arl2 – ADP-ribosylation factor-like 2 in Danio rerio

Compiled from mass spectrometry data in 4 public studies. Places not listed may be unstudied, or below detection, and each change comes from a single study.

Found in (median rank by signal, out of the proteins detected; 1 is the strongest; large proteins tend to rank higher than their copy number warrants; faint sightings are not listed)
  sperm; rank 1400 of 4700 (1 study)
  eye; rank 1200 of 2700 (1 study)
  PAC2 cells; rank 2900 of 6400 (1 study)
  atrium; rank 3100 of 5300 (1 study)
  ventricle; rank 3200 of 5000 (1 study)

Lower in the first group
  bbs1 knockout vs wild type, in whole eyes of adult zebrafish: quantified only in wild type (n=4)